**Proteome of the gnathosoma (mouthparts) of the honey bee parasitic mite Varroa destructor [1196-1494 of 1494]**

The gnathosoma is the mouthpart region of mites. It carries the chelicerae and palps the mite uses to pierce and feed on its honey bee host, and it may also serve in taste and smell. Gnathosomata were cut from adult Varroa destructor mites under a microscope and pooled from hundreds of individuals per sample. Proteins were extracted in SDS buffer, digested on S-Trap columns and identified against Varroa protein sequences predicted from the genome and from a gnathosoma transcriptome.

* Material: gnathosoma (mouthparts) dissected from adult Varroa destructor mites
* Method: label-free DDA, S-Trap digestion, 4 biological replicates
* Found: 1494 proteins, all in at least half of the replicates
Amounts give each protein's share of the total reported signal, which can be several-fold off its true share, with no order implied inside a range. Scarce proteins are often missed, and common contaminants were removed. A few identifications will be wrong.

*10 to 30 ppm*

| gene or accession | protein name |
| --- | --- |
| XP_022643588.1 | uncharacterized protein LOC111242912 |
| XP_022643784.1 | filaggrin-2-like isoform X2 |
| XP_022643856.1 | palmitoyl-protein thioesterase 1-like |
| XP_022643895.1 | ATPase ASNA1 homolog |
| XP_022644515.1 | vinexin-like isoform X1 |
| XP_022645209.1 | endoribonuclease Dicer-like isoform X1 |
| XP_022645710.1 | uncharacterized protein LOC111243819 |
| XP_022646035.1 | serine/threonine-protein phosphatase PP1-beta catalytic subunit isoform X2 |
| XP_022646091.1 | ATP-binding cassette sub-family B member 8, mitochondrial-like isoform X1 |
| XP_022646226.1 | tetraspanin-8-like isoform X1 |
| XP_022646311.1 | uncharacterized protein LOC111244033 isoform X1 |
| XP_022646541.1 | uncharacterized protein LOC111244118 |
| XP_022647005.1 | phosphoribosyl pyrophosphate synthase-associated protein 2-like isoform X1 |
| XP_022647184.1 | type I phosphatidylinositol 4,5-bisphosphate 4-phosphatase-B-like isoform X1 |
| XP_022647205.1 | tubulin--tyrosine ligase-like protein 12 isoform X1 |
| XP_022647680.1 | estradiol 17-beta-dehydrogenase 8-like |
| XP_022648470.1 | long-chain-fatty-acid--CoA ligase 4-like |
| XP_022648643.1 | estradiol 17-beta-dehydrogenase 11-like isoform X1 |
| XP_022648732.1 | ubiquitin conjugation factor E4 A-like |
| XP_022648750.1 | actin-related protein 2/3 complex subunit 1A-like |
| XP_022648874.1 | translocation protein SEC62-like |
| XP_022649213.1 | histidine--tRNA ligase, cytoplasmic-like isoform X1 |
| XP_022649293.1 | long-chain fatty acid transport protein 4-like isoform X1 |
| XP_022649886.1 | protein lunapark-B-like isoform X1 |
| XP_022650675.1 | probable malonyl-CoA-acyl carrier protein transacylase, mitochondrial isoform X1 |
| XP_022651155.1 | protein PTCD3 homolog, mitochondrial-like isoform X3 |
| XP_022651186.1 | histone H3.3 |
| XP_022651536.1 | patronin-like isoform X1 |
| XP_022651584.1 | glutathione S-transferase kappa 1-like |
| XP_022652019.1 | probable splicing factor, arginine/serine-rich 7 isoform X1 |
| XP_022652112.1 | neurofilament medium polypeptide-like |
| XP_022652492.1 | nuclear protein localization protein 4 homolog isoform X1 |
| XP_022652526.1 | urocanate hydratase-like isoform X1 |
| XP_022652807.1 | 28 kDa heat- and acid-stable phosphoprotein-like |
| XP_022652825.1 | cytochrome b5 reductase 4-like isoform X1 |
| XP_022653273.1 | glycerol-3-phosphate phosphatase-like |
| XP_022653529.1 | cuticle protein 14-like |
| XP_022653530.1 | 2,4-dienoyl-CoA reductase, mitochondrial-like |
| XP_022653550.1 | adult-specific rigid cuticular protein 15.7-like |
| XP_022653765.1 | beta-galactosidase-like |
| XP_022653821.1 | eukaryotic peptide chain release factor GTP-binding subunit ERF3A-like |
| XP_022653887.1 | thioredoxin, mitochondrial-like |
| XP_022654006.1 | hemocytin-like isoform X1 |
| XP_022654065.1 | developmentally-regulated GTP-binding protein 1-like |
| XP_022654457.1 | elongation factor G, mitochondrial-like isoform X1 |
| XP_022654972.1 | probable small nuclear ribonucleoprotein G |
| XP_022655264.1 | ATP-binding cassette sub-family B member 6, mitochondrial-like |
| XP_022655739.1 | unconventional myosin-VI-like isoform X2 |
| XP_022656120.1 | protein ABHD16A-like |
| XP_022656170.1 | guanine nucleotide-binding protein G(i) subunit alpha-like isoform X1 |
| XP_022656273.1 | ATP-binding cassette sub-family E member 1-like |
| XP_022656498.1 | eukaryotic translation initiation factor 2A-like isoform X1 |
| XP_022656888.1 | unconventional myosin-Ic-like isoform X1 |
| XP_022657429.1 | eukaryotic translation initiation factor 4 gamma 2-like |
| XP_022657753.1 | vitellogenin-3-like |
| XP_022657809.1 | phosphoglucomutase-2-like isoform X1 |
| XP_022658305.1 | secretory carrier-associated membrane protein 1-like |
| XP_022658498.1 | growth hormone-inducible transmembrane protein-like |
| XP_022658642.1 | peroxisomal acyl-coenzyme A oxidase 3-like |
| XP_022658964.1 | uncharacterized protein B0495.5-like |
| XP_022659393.1 | ATP-dependent (S)-NAD(P)H-hydrate dehydratase-like isoform X1 |
| XP_022659769.1 | putative cystathionine gamma-lyase 2 isoform X1 |
| XP_022660001.1 | carnitine O-palmitoyltransferase 1, liver isoform-like |
| XP_022660241.1 | multidrug resistance-associated protein 1-like isoform X1 |
| XP_022661279.1 | protein D2-like isoform X5 |
| XP_022661603.1 | glutaryl-CoA dehydrogenase, mitochondrial-like isoform X1 |
| XP_022661789.1 | coatomer subunit gamma-2-like |
| XP_022661824.1 | proline dehydrogenase 1, mitochondrial-like isoform X1 |
| XP_022661829.1 | cleavage and polyadenylation specificity factor subunit 5-like isoform X1 |
| XP_022662230.1 | oxidation resistance protein 1-like |
| XP_022662337.1 | MAGUK p55 subfamily member 6-like isoform X1 |
| XP_022662818.1 | eukaryotic translation initiation factor 3 subunit J-like isoform X1 |
| XP_022663694.1 | delta-aminolevulinic acid dehydratase-like isoform X1 |
| XP_022663789.1 | very long-chain specific acyl-CoA dehydrogenase, mitochondrial-like isoform X3 |
| XP_022663899.1 | major egg antigen-like isoform X1 |
| XP_022664221.1 | ankyrin repeat and MYND domain-containing protein 2-like isoform X1 |
| XP_022664532.1 | GMP reductase 2-like |
| XP_022664542.1 | probable 39S ribosomal protein L49, mitochondrial |
| XP_022664565.1 | glucosamine-6-phosphate isomerase-like |
| XP_022664613.1 | uncharacterized protein LOC111251837 |
| XP_022664734.1 | non-POU domain-containing octamer-binding protein-like isoform X1 |
| XP_022665385.1 | 1,2-dihydroxy-3-keto-5-methylthiopentene dioxygenase-like |
| XP_022665521.1 | dnaJ homolog subfamily C member 2-like |
| XP_022665606.1 | tropomodulin-like isoform X1 |
| XP_022665655.1 | clustered mitochondria protein homolog isoform X1 |
| XP_022666087.1 | SAP domain-containing ribonucleoprotein-like |
| XP_022666207.1 | uncharacterized protein LOC111252485 isoform X1 |
| XP_022666221.1 | probable ATP-dependent RNA helicase DDX5 isoform X1 |
| XP_022666677.1 | cytochrome P450 4C1-like |
| XP_022666699.1 | ceramide synthase 6-like |
| XP_022666728.1 | mucin-19-like |
| XP_022666826.1 | uncharacterized protein LOC111252733 |
| XP_022667192.1 | TAR DNA-binding protein 43-like |
| XP_022667352.1 | 5-oxoprolinase-like isoform X1 |
| XP_022667370.1 | uncharacterized protein LOC111252948 isoform X1 |
| XP_022667456.1 | vacuolar protein sorting-associated protein 4A-like |
| XP_022667558.1 | signal peptidase complex subunit 2-like |
| XP_022668070.1 | muscle LIM protein 1-like |
| XP_022668113.1 | RNA-binding protein 4-like |
| XP_022668317.1 | uncharacterized protein LOC111253332 isoform X3 |
| XP_022668338.1 | eukaryotic translation initiation factor 4H-like isoform X1 |
| XP_022668504.1 | RNA-binding protein Musashi homolog Rbp6-like isoform X1 |
| XP_022668595.1 | DNA damage-binding protein 1-like |
| XP_022668845.1 | basement membrane-specific heparan sulfate proteoglycan core protein-like isoform X1 |
| XP_022669168.1 | T-cell activation inhibitor, mitochondrial-like isoform X1 |
| XP_022669732.1 | pyruvate dehydrogenase phosphatase regulatory subunit, mitochondrial-like isoform X1 |
| XP_022669999.1 | U5 small nuclear ribonucleoprotein 200 kDa helicase-like |
| XP_022670067.1 | COP9 signalosome complex subunit 2-like |
| XP_022670070.1 | probable small nuclear ribonucleoprotein Sm D1 |
| XP_022670643.1 | adult-specific rigid cuticular protein 15.5-like |
| XP_022670868.1 | tensin-like isoform X1 |
| XP_022671336.1 | aminoacyl tRNA synthase complex-interacting multifunctional protein 1-like isoform X1 |
| XP_022671402.1 | extensin-like |
| XP_022671417.1 | ornithine aminotransferase, mitochondrial-like |
| XP_022671516.1 | uncharacterized protein LOC111254681 isoform X1 |
| XP_022671773.1 | uncharacterized protein LOC111254805 isoform X1 |
| XP_022671877.1 | 60S ribosomal protein L17-like isoform X1 |
| XP_022672003.1 | mannose-6-phosphate isomerase-like |
| XP_022672165.1 | 28S ribosomal protein S29, mitochondrial-like |
| XP_022672349.1 | protein phosphatase 1 regulatory subunit 7-like |
| XP_022672981.1 | uncharacterized protein LOC111255354 isoform X1 |
| XP_022673071.1 | nose resistant to fluoxetine protein 6-like isoform X1 |
| XP_022673275.1 | nardilysin-like isoform X1 |

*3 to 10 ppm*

| gene or accession | protein name |
| --- | --- |
| XP_022643790.1 | uncharacterized protein LOC111243039 |
| XP_022643801.1 | long-chain-fatty-acid--CoA ligase 4-like |
| XP_022643863.1 | stress-activated protein kinase JNK-like isoform X1 |
| XP_022643973.1 | zinc finger protein 512B-like |
| XP_022643989.1 | probable proline--tRNA ligase, mitochondrial |
| XP_022644294.1 | calcium-independent phospholipase A2-gamma-like isoform X2 |
| XP_022644506.1 | putative pyridoxal-dependent decarboxylase domain-containing protein 2 isoform X1 |
| XP_022644904.1 | cytochrome P450 3A24-like |
| XP_022645981.1 | pre-mRNA-processing-splicing factor 8 isoform X1 |
| XP_022646008.1 | uncharacterized protein LOC111243925 isoform X1 |
| XP_022646116.1 | dystrophin-like isoform X1 |
| XP_022646536.1 | acyl-protein thioesterase 1-like isoform X1 |
| XP_022646602.1 | 40S ribosomal protein S2-like |
| XP_022646812.1 | heat shock protein 83-like |
| XP_022646859.1 | dolichyl-diphosphooligosaccharide--protein glycosyltransferase subunit STT3B-like |
| XP_022646975.1 | protein 5NUC-like |
| XP_022647237.1 | mitochondrial chaperone BCS1-like |
| XP_022647383.1 | protein mini spindles-like isoform X1 |
| XP_022647433.1 | importin subunit alpha-4-like |
| XP_022647589.1 | uncharacterized protein LOC111244599 |
| XP_022647657.1 | twitchin-like isoform X4 |
| XP_022647749.1 | ubiquinone biosynthesis monooxygenase COQ6, mitochondrial-like isoform X1 |
| XP_022647908.1 | cAMP-regulated phosphoprotein 19-like |
| XP_022647941.1 | synembryn-A-like isoform X2 |
| XP_022648091.1 | shematrin-like protein 1 |
| XP_022648134.1 | uncharacterized protein LOC111244879 isoform X1 |
| XP_022648636.1 | dual specificity mitogen-activated protein kinase kinase 4-like isoform X1 |
| XP_022648805.1 | PDZ and LIM domain protein Zasp-like isoform X3 |
| XP_022649152.1 | protein LSM14 homolog B-A-like |
| XP_022649174.1 | purine nucleoside phosphorylase-like |
| XP_022649289.1 | probable serine--tRNA ligase, cytoplasmic |
| XP_022649758.1 | serine/threonine-protein phosphatase Pgam5, mitochondrial-like |
| XP_022649890.1 | serine/threonine-protein phosphatase 2A activator-like isoform X1 |
| XP_022649918.1 | ran GTPase-activating protein 1-like |
| XP_022650052.1 | paraplegin-like |
| XP_022650686.1 | uncharacterized protein LOC111245934 isoform X1 |
| XP_022650901.1 | WW domain-binding protein 2-like isoform X1 |
| XP_022651140.1 | SWI/SNF complex subunit SMARCC2-like |
| XP_022651261.1 | AP-2 complex subunit mu |
| XP_022651379.1 | dnaJ homolog subfamily B member 6-B-like |
| XP_022651479.1 | E3 ubiquitin-protein ligase UBR4-like isoform X1 |
| XP_022651736.1 | nicotinate phosphoribosyltransferase-like isoform X1 |
| XP_022652087.1 | glycogen synthase kinase-3 beta-like isoform X1 |
| XP_022652414.1 | ADP-ribosylation factor GTPase-activating protein 2-like |
| XP_022652712.1 | F-actin-capping protein subunit alpha-like |
| XP_022652779.1 | acetolactate synthase-like protein isoform X1 |
| XP_022652793.1 | MOB kinase activator-like 4 isoform X1 |
| XP_022652920.1 | zinc finger protein 512B-like |
| XP_022652924.1 | probable 2-oxoglutarate dehydrogenase E1 component DHKTD1, mitochondrial isoform X1 |
| XP_022653486.1 | cingulin-like isoform X1 |
| XP_022653501.1 | adult-specific rigid cuticular protein 15.5-like |
| XP_022653867.1 | proline-rich extensin-like protein EPR1 |
| XP_022653883.1 | uncharacterized protein LOC111247346 |
| XP_022653892.1 | uncharacterized protein LOC111247353 |
| XP_022654107.1 | putative RNA-binding protein 15 |
| XP_022654312.1 | scavenger receptor class B member 1-like isoform X1 |
| XP_022654747.1 | propionyl-CoA carboxylase beta chain, mitochondrial-like isoform X1 |
| XP_022655314.1 | COP9 signalosome complex subunit 7a-like |
| XP_022655732.1 | carboxypeptidase D-like isoform X1 |
| XP_022655787.1 | uncharacterized protein LOC111248182 isoform X1 |
| XP_022656168.1 | leucine-rich repeat extensin-like protein 2 isoform X1 |
| XP_022656335.1 | carnitine O-acetyltransferase-like isoform X1 |
| XP_022656451.1 | dual specificity mitogen-activated protein kinase kinase 1-like isoform X2 |
| XP_022656964.1 | cytochrome c-like |
| XP_022657377.1 | ubiquitin carboxyl-terminal hydrolase 5-like isoform X1 |
| XP_022657380.1 | protein flightless-1-like |
| XP_022657392.1 | ras-related protein Rab-14-like |
| XP_022657571.1 | alpha-aminoadipic semialdehyde synthase, mitochondrial-like isoform X1 |
| XP_022657645.1 | NADH dehydrogenase [ubiquinone] 1 alpha subcomplex assembly factor 2-like |
| XP_022657654.1 | adenosine kinase-like |
| XP_022657752.1 | uncharacterized protein LOC111248910 |
| XP_022657994.1 | pyruvate dehydrogenase [acetyl-transferring]-phosphatase 2, mitochondrial-like isoform X2 |
| XP_022658028.1 | acetoacetyl-CoA synthetase-like isoform X1 |
| XP_022658353.1 | coiled-coil and C2 domain-containing protein 1-like isoform X1 |
| XP_022658550.1 | ester hydrolase C11orf54 homolog isoform X1 |
| XP_022659426.1 | S-adenosylhomocysteine hydrolase-like protein 1 isoform X1 |
| XP_022659704.1 | NADPH:adrenodoxin oxidoreductase, mitochondrial-like isoform X1 |
| XP_022659818.1 | E3 ubiquitin-protein ligase HUWE1-like |
| XP_022659954.1 | adult-specific rigid cuticular protein 15.7-like |
| XP_022660031.1 | uncharacterized protein LOC111249864 isoform X1 |
| XP_022660094.1 | putative mediator of RNA polymerase II transcription subunit 12 isoform X1 |
| XP_022660157.1 | diphosphomevalonate decarboxylase-like |
| XP_022660299.1 | pre-mRNA-processing factor 39-like |
| XP_022660301.1 | 26S proteasome non-ATPase regulatory subunit 13-like |
| XP_022660422.1 | 26S proteasome non-ATPase regulatory subunit 3-like |
| XP_022660682.1 | CLIP-associating protein 1-like isoform X1 |
| XP_022661065.1 | glycine-rich cell wall structural protein-like |
| XP_022661406.1 | serine/threonine-protein kinase PAK 1-like isoform X1 |
| XP_022661667.1 | glutenin, high molecular weight subunit DX5-like isoform X2 |
| XP_022662367.1 | phosphatidylinositol 4-phosphate 5-kinase type-1 beta-like isoform X1 |
| XP_022662937.1 | 116 kDa U5 small nuclear ribonucleoprotein component-like |
| XP_022662940.1 | dmX-like protein 2 isoform X1 |
| XP_022663455.1 | twitchin-like isoform X1 |
| XP_022663527.1 | protein Skeletor, isoforms B/C-like isoform X1 |
| XP_022663996.1 | protein Mo25-like |
| XP_022664466.1 | aspartate--tRNA ligase, cytoplasmic-like isoform X1 |
| XP_022664611.1 | synaptobrevin-like |
| XP_022664854.1 | alpha-2-macroglobulin-like isoform X12 |
| XP_022664915.1 | obscurin-like isoform X1 |
| XP_022665637.1 | U6 snRNA-associated Sm-like protein LSm7 |
| XP_022665777.1 | translationally-controlled tumor protein homolog |
| XP_022665931.1 | glycine-rich protein 2-like isoform X1 |
| XP_022666043.1 | guanine nucleotide-binding protein G(I)/G(S)/G(T) subunit beta-1 |
| XP_022666106.1 | serine/threonine-protein phosphatase 5-like |
| XP_022666118.1 | maleylacetoacetate isomerase-like isoform X1 |
| XP_022666430.1 | oxysterol-binding protein 1-like |
| XP_022667226.1 | uncharacterized protein LOC111252887 |
| XP_022667276.1 | nucleobindin-2-like isoform X1 |
| XP_022667336.1 | mitofusin-2-like |
| XP_022667354.1 | tubulin polyglutamylase TTLL4-like |
| XP_022668679.1 | transmembrane emp24 domain-containing protein 2-like |
| XP_022668882.1 | eukaryotic translation initiation factor 3 subunit H-like |
| XP_022668973.1 | methylthioribose-1-phosphate isomerase-like |
| XP_022669135.1 | 6-phosphofructo-2-kinase/fructose-2,6-bisphosphatase-like isoform X1 |
| XP_022669391.1 | AP-2 complex subunit alpha-like isoform X1 |
| XP_022669519.1 | dynactin subunit 1-like |
| XP_022669521.1 | protein PRRC1-B-like isoform X1 |
| XP_022669753.1 | tubulin alpha-8 chain-like |
| XP_022669890.1 | nucleolar protein 58-like isoform X1 |
| XP_022669911.1 | sorting nexin-2-like isoform X1 |
| XP_022670117.1 | secernin-3-like isoform X1 |
| XP_022670187.1 | calphotin-like |
| XP_022670286.1 | 39S ribosomal protein L44, mitochondrial-like isoform X1 |
| XP_022670892.1 | uncharacterized protein LOC111254387 isoform X1 |
| XP_022670989.1 | propionyl-CoA carboxylase alpha chain, mitochondrial-like isoform X1 |
| XP_022671489.1 | 39S ribosomal protein L39, mitochondrial-like isoform X1 |
| XP_022671568.1 | eukaryotic translation initiation factor 2 subunit 2-like isoform X1 |
| XP_022671679.1 | zinc finger CCCH domain-containing protein 15 homolog |
| XP_022672207.1 | basigin-like isoform X2 |
| XP_022672212.1 | prothymosin alpha-like |
| XP_022672401.1 | uncharacterized protein LOC111255030 |
| XP_022673116.1 | protein obstructor-E-like |
| XP_022673299.1 | DEAD-box ATP-dependent RNA helicase 20-like |

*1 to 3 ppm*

| gene or accession | protein name |
| --- | --- |
| XP_022643640.1 | probable imidazolonepropionase |
| XP_022644605.1 | 40S ribosomal protein S24-like |
| XP_022644834.1 | formin-binding protein 1-like isoform X1 |
| XP_022644906.1 | mitochondrial import inner membrane translocase subunit TIM50-like isoform X1 |
| XP_022646086.1 | UBX domain-containing protein 4-like isoform X1 |
| XP_022646255.1 | phosphatidylinositol 5-phosphate 4-kinase type-2 alpha-like isoform X1 |
| XP_022647414.1 | GTP-binding protein ypt2-like |
| XP_022647700.1 | uncharacterized protein LOC111244661 isoform X1 |
| XP_022648144.1 | cysteine--tRNA ligase, mitochondrial-like isoform X1 |
| XP_022648217.1 | aspartate--tRNA ligase, mitochondrial-like isoform X1 |
| XP_022651093.1 | 85/88 kDa calcium-independent phospholipase A2-like isoform X1 |
| XP_022651960.1 | uncharacterized protein LOC111246509 |
| XP_022652435.1 | protein transport protein Sec61 subunit alpha |
| XP_022653494.1 | uncharacterized protein LOC111247146 |
| XP_022657703.1 | dual oxidase-like isoform X3 |
| XP_022658712.1 | phosphatidylinositol 4-kinase alpha-like |
| XP_022658867.1 | uncharacterized protein LOC111249356 isoform X1 |
| XP_022658877.1 | uncharacterized protein LOC111249363 |
| XP_022660293.1 | cytoplasmic dynein 1 intermediate chain 2-like isoform X1 |
| XP_022660437.1 | adult-specific rigid cuticular protein 15.7-like isoform X1 |
| XP_022661207.1 | protein obstructor-E-like isoform X1 |
| XP_022661572.1 | uncharacterized protein LOC111250483 |
| XP_022661587.1 | catenin delta-2-like isoform X1 |
| XP_022662078.1 | cuticle protein 38-like isoform X1 |
| XP_022662310.1 | phosphofurin acidic cluster sorting protein 2-like isoform X1 |
| XP_022664326.1 | arginine kinase-like |
| XP_022665114.1 | phospholipase DDHD2-like isoform X1 |
| XP_022665541.1 | phosphatidate cytidylyltransferase, mitochondrial-like isoform X1 |
| XP_022665745.1 | calcyphosin-like protein isoform X1 |
| XP_022666921.1 | lysosomal alpha-mannosidase-like isoform X1 |
| XP_022667737.1 | nucleoside diphosphate-linked moiety X motif 19-like isoform X1 |
| XP_022667800.1 | JNK-interacting protein 3-like isoform X1 |
| XP_022668567.1 | uridine-cytidine kinase 2-B-like isoform X1 |
| XP_022669142.1 | uncharacterized protein LOC111253668 isoform X1 |
| XP_022669404.1 | nicalin-like isoform X1 |
| XP_022671307.1 | COP9 signalosome complex subunit 5-like isoform X1 |
| XP_022671448.1 | uncharacterized protein LOC111254649 |
| XP_022671682.1 | DNA-(apurinic or apyrimidinic site) lyase-like |
| XP_022672575.1 | uncharacterized protein LOC111255170 |
| XP_022672881.1 | NIF3-like protein 1 isoform X1 |

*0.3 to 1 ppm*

| id | protein |
| --- | --- |
| XP_022644240.1 | actin-related protein 2-like |
| XP_022664679.1 | DNA-directed RNA polymerase II subunit RPB2 |
| XP_022668477.1 | histone H3-like |